# Synaptophysin-like 1 (Sypl1), Rattus norvegicus

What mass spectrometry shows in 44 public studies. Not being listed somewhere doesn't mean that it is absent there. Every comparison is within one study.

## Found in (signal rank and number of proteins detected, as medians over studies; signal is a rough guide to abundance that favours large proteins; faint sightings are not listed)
- spinal cord: rank 520 of 6700 (2 studies, 210 to 830)
- glomerulus: rank 560 of 6200 (1 study)
- spermatids: rank 550 of 4200 (1 study)
- spermatocytes: rank 560 of 4300 (1 study)
- kidney tubules: rank 670 of 5900 (1 study)
- bone marrow mesenchymal stromal cells: rank 780 of 7300 (1 study)
- NR8383 cells: rank 770 of 6000 (1 study)
- blood: rank 420 of 1400 (1 study)
- atrial cardiomyocytes: rank 790 of 4400 (1 study)
- Sertoli cells: rank 860 of 4400 (1 study)
- submandibular gland: rank 940 of 4700 (1 study)
- astrocytes: rank 1100 of 3700 (1 study)
- skeletal muscle: rank 1100 of 3400 (1 study)
- lung: rank 1900 of 7600 (2 studies, 1600 to 2300)
- testis: rank 1500 of 4400 (2 studies, 740 to 2300)
- colon: rank 1000 of 1800 (1 study)
- cardiomyocytes: rank 1400 of 3500 (2 studies, 1200 to 1700)
- brain: rank 1500 of 3600 (2 studies, 1400 to 1600)
- primitive heart tube: rank 2100 of 7100 (1 study)
- heart: rank 1700 of 4500 (4 studies, 630 to 3000)
- spinal dorsal horn: rank 1000 of 1700 (1 study)
- PC12 cells: rank 1600 of 3600 (1 study)
- kidney: rank 1900 of 5100 (1 study)
- heart primordium: rank 2400 of 7200 (1 study)
- thymus: rank 1800 of 3800 (1 study)
- hippocampus: rank 2300 of 5600 (5 studies, 1300 to 4700)
- right atrium: rank 2400 of 5700 (1 study)
- neocortex: rank 1900 of 3300 (1 study)
- oligodendrocyte precursor cells: rank 2000 of 3400 (1 study)
- left ventricle: rank 2500 of 5400 (1 study)
- liver: rank 2100 of 3700 (3 studies, 1800 to 2300)
- R28 cells: rank 2300 of 4200 (1 study)
- frontal cortex: rank 3000 of 6700 (1 study)
- left atrium: rank 2800 of 5600 (1 study)
- medial amygdala: rank 2600 of 4500 (1 study)
- right ventricle: rank 2800 of 5300 (1 study)
- cultured neuronal cells: rank 4100 of 6300 (1 study)

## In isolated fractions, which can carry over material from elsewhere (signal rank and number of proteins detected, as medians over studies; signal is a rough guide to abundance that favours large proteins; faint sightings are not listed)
- liver, microsomes: rank 670 of 5400 (1 study)
- brain, synaptic vesicles: rank 680 of 3200 (1 study)

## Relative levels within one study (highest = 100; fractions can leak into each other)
- skeletal muscle 100, lung 65, kidney 57, testis 43
- microvascular fragment spheroids 100, angiotumoroids 71, tumor cell spheroids 35

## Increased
- angiotumoroids of primary rat breast tumor cells co-cultured with adipose-derived microvascular fragments in low-attachment culture vs spheroids of primary rat breast tumor cells grown in low-attachment culture | angiotumoroid (tumor cells plus microvascular fragments) vs tumor cell spheroid | 1.9x (n=4)
- hippocampus of adult rats | pharmacoresistant epilepsy vs naive control | 1.6x (n=3)
- membrane-enriched fraction of rat L6 myoblast cell line differentiated into myotubes | 3 days of differentiation vs undifferentiated myoblasts | 1.4x (n=3)
- membrane-enriched fraction of rat L6 myoblast cell line differentiated into myotubes | 7-day myotubes vs undifferentiated myoblasts | 1.8x (n=3)
- spinal cord of adult Sprague-Dawley rats | cryoapplication spinal cord injury site vs intact (15 h) | 1.6x (n=2)

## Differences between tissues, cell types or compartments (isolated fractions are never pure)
- Rattus norvegicus | cardiac fibroblasts vs cardiomyocytes | quantified only in cardiomyocytes (n=3)
- Rattus norvegicus | leg muscle vs kidney | 1.9x higher (n=4)